== Transcription factor TCP10 (TCP10) in Arabidopsis thaliana ==

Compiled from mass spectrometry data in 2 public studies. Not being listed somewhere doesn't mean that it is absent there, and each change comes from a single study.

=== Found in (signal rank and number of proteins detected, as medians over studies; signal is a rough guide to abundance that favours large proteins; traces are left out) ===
whole plant | rank 5300 of 10000 (1 study)

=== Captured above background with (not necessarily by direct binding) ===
AP1 pull-down vs YFP alone — GFP-trap pull-downs from nuclei of Arabidopsis thaliana shoot tissue — quantified only in AP1 bait (n=3)
CHR4 pull-down vs YFP alone — GFP-trap pull-downs from nuclei of Arabidopsis thaliana shoot tissue — 33-fold (n=3)